== mtnA Methylthioribose-1-phosphate isomerase, Pseudomonas putida ==

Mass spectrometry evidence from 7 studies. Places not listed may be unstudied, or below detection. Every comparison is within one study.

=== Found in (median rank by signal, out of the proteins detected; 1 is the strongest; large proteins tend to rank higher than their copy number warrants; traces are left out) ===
cultured cells — no. 1500 of 2600 (5 studies, 1300 to 2600)

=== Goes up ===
L-malate added to D-alanine vs D-alanine alone, in engineered Pseudomonas putida KT2440 strain grown in M9 minimal medium: 3.7-fold (n=3)

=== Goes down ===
48 h vs 8 h in deepwell plates, in Pseudomonas putida KT2440 engineered strain 2595: 2.8-fold (n=3)